== Vwa8 – von Willebrand factor A domain-containing protein 8 in Mus musculus (entries 1 to 194 of 388) ==

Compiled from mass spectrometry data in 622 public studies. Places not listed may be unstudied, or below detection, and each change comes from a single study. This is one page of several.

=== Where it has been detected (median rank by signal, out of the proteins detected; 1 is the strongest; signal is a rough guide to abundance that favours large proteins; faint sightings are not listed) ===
  colon epithelium (Mus musculus with Citrobacter rodentium): no. 63 of 6300 (1 study)
  diaphragm: no. 170 of 6100 (1 study)
  colon epithelial cells: no. 180 of 5800 (4 studies, 110 to 320)
  N9 microglia: no. 250 of 6300 (1 study)
  heart left ventricle: no. 170 of 2500 (8 studies, middle half 110 to 210)
  kidney: no. 250 of 5100 (27 studies, middle half 160 to 520)
  left ventricle: no. 300 of 4700 (6 studies, 97 to 620)
  kidney tubules: no. 350 of 6100 (2 studies, 330 to 360)
  brown adipose tissue: no. 310 of 4300 (11 studies, middle half 200 to 550)
  heart: no. 280 of 3400 (35 studies, middle half 220 to 380)
  right ventricle: no. 340 of 4800 (4 studies, 160 to 620)
  3T3-L1 adipocytes: no. 270 of 3000 (1 study)
  cardiomyocytes: no. 220 of 1800 (3 studies, 120 to 270)
  left atrium: no. 370 of 5300 (2 studies, 300 to 440)
  cortical astrocytes: no. 420 of 6500 (1 study)
  gastric epithelial cells: no. 350 of 4400 (1 study)
  right atrium: no. 400 of 5500 (2 studies, 320 to 480)
  proximal colon: no. 420 of 5900 (1 study)
  distal colon: no. 420 of 6000 (1 study)
  NSC-34 cells: no. 490 of 6300 (1 study)
  forebrain: no. 550 of 7600 (1 study)
  glomeruli: no. 660 of 9700 (1 study)
  B16-F10 cells: no. 630 of 7400 (1 study)
  heart infarct border zone: no. 400 of 2900 (1 study)
  adipose tissue: no. 610 of 6500 (1 study)
  rod photoreceptors: no. 260 of 1100 (1 study)
  hepatocytes: no. 580 of 5300 (4 studies, 41 to 1200)
  podocytes: no. 610 of 5500 (2 studies, 350 to 870)
  muscle: no. 490 of 3500 (2 studies, 340 to 640)
  thalamus: no. 800 of 8800 (1 study)
  soleus muscle: no. 560 of 4200 (7 studies, 510 to 960)
  liver: no. 630 of 4500 (93 studies, middle half 380 to 840)
  reprogrammed hepatocytes: no. 600 of 3800 (1 study)
  mesangial cells: no. 590 of 3500 (1 study)
  osteoclasts: no. 640 of 3400 (1 study)
  intestinal epithelial cells: no. 960 of 7300 (1 study)
  MIN6 cells: no. 880 of 5600 (2 studies, 850 to 900)
  submandibular gland: no. 760 of 3900 (1 study)
  ML-1 cells: no. 1000 of 7000 (1 study)
  quadriceps muscle: no. 700 of 3100 (3 studies, 600 to 1600)
  gonadal white adipocytes: no. 1100 of 7600 (1 study)
  ileum: no. 1000 of 6100 (1 study)
  pancreatic islets: no. 1000 of 5700 (6 studies, 610 to 1700)
  glomerulus: no. 880 of 4200 (5 studies, 450 to 1400)
  glomerular endothelial cells: no. 860 of 4000 (1 study)
  cecum: no. 910 of 4200 (1 study)
  primary hepatocytes: no. 980 of 4900 (2 studies, 840 to 1100)
  kidney (Mus musculus with Mouse kidney parvovirus): no. 640 of 2100 (1 study)
  kidney cortex: no. 590 of 1700 (2 studies, 360 to 820)
  type II pneumocytes: no. 570 of 1600 (1 study)
  dentate gyrus: no. 1000 of 4700 (1 study)
  triceps brachii muscle: no. 690 of 2000 (1 study)
  large intestine: no. 1300 of 7300 (1 study)
  retina: no. 1300 of 6700 (4 studies, 960 to 3600)
  small intestine epithelium: no. 1000 of 4200 (2 studies, 720 to 1300)
  gonadal adipose tissue: no. 1300 of 6400 (1 study)
  spinal cord stem cell cultures: no. 1100 of 4900 (1 study)
  fibroblasts: no. 1300 of 6400 (2 studies, 1000 to 1500)
  visceral adipose tissue: no. 1500 of 8700 (1 study)
  muscle-tendon junction: no. 940 of 3400 (1 study)
  skeletal muscle: no. 940 of 3300 (15 studies, middle half 450 to 1300)
  neural retina: no. 1400 of 6200 (2 studies, 930 to 1800)
  kidney glomerulus: no. 1600 of 8800 (1 study)
  Th17 cells: no. 1300 of 6000 (1 study)
  sublingual gland: no. 1100 of 3900 (1 study)
  epididymal white adipose tissue: no. 1300 of 5500 (4 studies, 950 to 1800)
  neural stem cells: no. 910 of 2700 (2 studies, 420 to 1400)
  skeletal muscle fibers: no. 670 of 1500 (3 studies, 60 to 860)
  extensor digitorum longus muscle: no. 1000 of 3400 (2 studies, 900 to 1100)
  stomach: no. 1500 of 7700 (3 studies, 1400 to 2200)
  cortical neurons: no. 1500 of 6900 (3 studies, 740 to 3400)
  B16 cells: no. 1400 of 5600 (1 study)
  gastrocnemius muscle: no. 1100 of 3400 (5 studies, 600 to 1700)
  C2C12 myotubes: no. 1400 of 5400 (2 studies, 1200 to 1600)
  colon (Mus musculus with Citrobacter rodentium): no. 1300 of 4700 (1 study)
  intestinal crypts: no. 1200 of 3800 (2 studies)
  prefrontal cortex: no. 1400 of 5600 (4 studies, 590 to 1900)
  alveolar type 2 cells: no. 1200 of 3700 (1 study)
  colon enterocytes: no. 760 of 1500 (1 study)
  pancreas: no. 1700 of 7400 (2 studies, 1300 to 2100)
  nucleus accumbens: no. 1400 of 5400 (1 study)
  corpus callosum: no. 1400 of 5100 (2 studies, 1300 to 1600)
  immortalized macrophages: no. 1400 of 4900 (1 study)
  colon absorptive progenitor cells: no. 820 of 1600 (1 study)
  Purkinje cells: no. 1000 of 2600 (1 study)
  liver sinusoidal endothelial cells: no. 1700 of 6500 (1 study)
  astrocytes: no. 1700 of 6800 (2 studies, 1600 to 1800)
  ovary: no. 1700 of 6900 (2 studies, 1000 to 2400)
  B cells: no. 1700 of 6800 (2 studies, 570 to 2900)
  hepatoma cells: no. 1900 of 8600 (1 study)
  lymph node T cells: no. 1800 of 7000 (1 study)
  cerebellum: no. 1600 of 5500 (9 studies, middle half 1300 to 2100)
  colon: no. 1300 of 3400 (11 studies, middle half 1200 to 1400)
  rectus femoris muscle: no. 1100 of 2700 (1 study)
  testis: no. 1700 of 5900 (7 studies, 880 to 3700)
  Th2 cells: no. 1900 of 7200 (2 studies, 1300 to 2400)
  dorsal root ganglion: no. 1900 of 7900 (3 studies, 1200 to 2200)
  lymph node fibroblastic reticular cells: no. 1200 of 2800 (1 study)
  mini-oocytes: no. 1700 of 6000 (1 study)
  pelvis: no. 1800 of 6100 (1 study)
  C2C12 cells: no. 1800 of 6100 (2 studies, 1600 to 2000)
  KP-1 cells: no. 1400 of 3600 (1 study)
  subcutaneous white adipose tissue: no. 1800 of 6100 (3 studies, 1500 to 2200)
  subcutaneous adipose tissue: no. 1800 of 6200 (2 studies, 1300 to 2400)
  late 2-cell embryo: no. 1700 of 5200 (2 studies, 1500 to 2000)
  hippocampal slice culture: no. 1000 of 1800 (1 study)
  femur: no. 1900 of 6200 (1 study)
  forearm bone: no. 1900 of 6400 (1 study)
  activated CD4+ T cells: no. 1600 of 4600 (2 studies, 1500 to 1700)
  sperm: no. 1600 of 4600 (2 studies, 870 to 2400)
  macrophages: no. 1800 of 5500 (2 studies, 1700 to 1900)
  colon crypt stem cells: no. 970 of 1600 (1 study)
  late 1-cell embryo: no. 1800 of 5200 (2 studies, 1500 to 2000)
  brain: no. 1800 of 5600 (37 studies, middle half 960 to 2300)
  ventral tegmental area: no. 1400 of 3200 (1 study)
  MII oocytes: no. 1800 of 5200 (2 studies, 1600 to 2000)
  jejunum: no. 2000 of 6700 (2 studies, 2000 to 2100)
  mixed forebrain culture: no. 1400 of 3300 (1 study)
  tendon: no. 1500 of 3600 (1 study)
  cardiac outflow tract: no. 2000 of 6200 (1 study)
  Y1 cells: no. 1500 of 3400 (1 study)
  thoracic aorta: no. 2200 of 7900 (1 study)
  hypothalamus: no. 2000 of 6200 (6 studies, 1400 to 2900)
  cortical GFP-negative cells: no. 1600 of 3900 (2 studies, 1000 to 2100)
  tenocytes: no. 2000 of 6200 (1 study)
  tibialis anterior muscle: no. 1100 of 2000 (3 studies)
  small intestine: no. 2000 of 6000 (2 studies, 1300 to 2700)
  AML12 cells: no. 1700 of 4100 (3 studies, 660 to 2900)
  immortalized bone marrow-derived macrophages: no. 1900 of 5100 (3 studies, 1600 to 3000)
  cerebral cortex: no. 2100 of 6300 (11 studies, middle half 1100 to 2400)
  IMG microglial cells: no. 2300 of 7700 (2 studies, 2300 to 2400)
  intestine: no. 2100 of 6000 (4 studies, 730 to 3000)
  activated B cells: no. 2300 of 7800 (2 studies, 1700 to 3000)
  spleen B cells: no. 2000 of 5900 (2 studies, 1700 to 2300)
  anterior presomitic mesoderm: no. 2400 of 7800 (1 study)
  frontal cortex: no. 2000 of 5400 (2 studies, 1800 to 2100)
  cultured microglia: no. 2200 of 7000 (1 study)
  preosteoclasts: no. 2000 of 5600 (1 study)
  aorta: no. 1800 of 4400 (3 studies, 1400 to 2100)
  lung: no. 2100 of 6300 (14 studies, middle half 1900 to 2900)
  sciatic nerve: no. 2200 of 6700 (4 studies, 2000 to 3200)
  intestinal organoids: no. 2000 of 5300 (2 studies, 1200 to 2700)
  striatum: no. 2100 of 5700 (7 studies, 600 to 2600)
  abscess interface (Mus musculus with Staphylococcus aureus): no. 1300 of 2200 (1 study)
  olfactory bulb: no. 1700 of 3600 (3 studies, 1400 to 1900)
  KPK cells: no. 1700 of 3700 (1 study)
  midbrain: no. 2000 of 5100 (1 study)
  Hoxb8-derived macrophages: no. 2000 of 5100 (2 studies, 1300 to 2700)
  TtT/GF cells: no. 1300 of 2000 (1 study)
  blood progenitor cells: no. 2600 of 8300 (1 study)
  cerebral microvessels: no. 1400 of 2300 (1 study)
  LLC cells: no. 2100 of 5500 (1 study)
  bone marrow-derived macrophages: no. 2300 of 6100 (9 studies, middle half 1900 to 2700)
  RAW264.7 cells: no. 2100 of 5300 (3 studies, 2100 to 3200)
  hippocampal neurons: no. 2500 of 7300 (2 studies, 2400 to 2600)
  superior mesenteric artery: no. 1400 of 2400 (1 study)
  GT1-7 cells: no. 1800 of 3700 (1 study)
  Hepa 1-6 cells: no. 2600 of 7800 (1 study)
  embryonic fibroblasts: no. 2400 of 6500 (16 studies, middle half 1100 to 2700)
  full-grown oocytes: no. 1900 of 4200 (1 study)
  hippocampus: no. 2100 of 5000 (28 studies, middle half 1700 to 2400)
  spleen: no. 2700 of 7800 (8 studies, middle half 2100 to 4000)
  naive CD4+ T cells: no. 2000 of 4200 (2 studies, 1500 to 2400)
  embryo head: no. 2600 of 7400 (1 study)
  lung tumor: no. 2300 of 5500 (1 study)
  liver endothelial cells: no. 2000 of 4100 (1 study)
  calvaria: no. 2100 of 4600 (1 study)
  brain endothelial cells: no. 2100 of 4300 (5 studies, 1100 to 2200)
  bone marrow-derived dendritic cells: no. 1600 of 2600 (1 study)
  CD4+ T cells: no. 2700 of 7100 (5 studies, 1200 to 4400)
  MH22a cells: no. 2600 of 6300 (1 study)
  fetal liver HSPCs: no. 2000 of 3800 (1 study)
  AML cells: no. 2500 of 5600 (1 study)
  marginal zone B cells: no. 2300 of 4900 (1 study)
  LM3 cells: no. 2500 of 5800 (1 study)
  splenic marginal zone B cells: no. 2300 of 4900 (1 study)
  liver-recruited macrophages: no. 2300 of 4600 (1 study)
  natural killer cells: no. 2200 of 4600 (2 studies, 1700 to 2800)
  hematopoietic progenitor cells: no. 2700 of 6600 (1 study)
  splenic red pulp macrophages: no. 2700 of 6400 (1 study)
  T cells: no. 2600 of 6100 (3 studies, 2200 to 5000)
  cultured hippocampal neurons: no. 2200 of 4400 (1 study)
  spermatocytes: no. 2900 of 7000 (1 study)
  bone marrow-derived dendritic cells (Mus musculus with Murine coronavirus): no. 1800 of 2600 (1 study)
  spinal cord: no. 2000 of 3400 (4 studies, 1200 to 2500)
  circle of Willis: no. 2200 of 4000 (1 study)
  cancer-associated fibroblasts: no. 2600 of 5500 (1 study)
  peritoneal macrophages: no. 2900 of 6800 (1 study)
  spermatogonia: no. 2800 of 5900 (2 studies, 2700 to 2800)
  bone marrow pro/pre-B cells: no. 2300 of 4200 (1 study)
  mIMCD3 cells: no. 2700 of 5400 (1 study)
  bone marrow: no. 3200 of 7600 (2 studies, 2500 to 4000)
  bone marrow inflammatory monocytes: no. 3000 of 6700 (1 study)
  Paneth cells: no. 2500 of 4600 (1 study)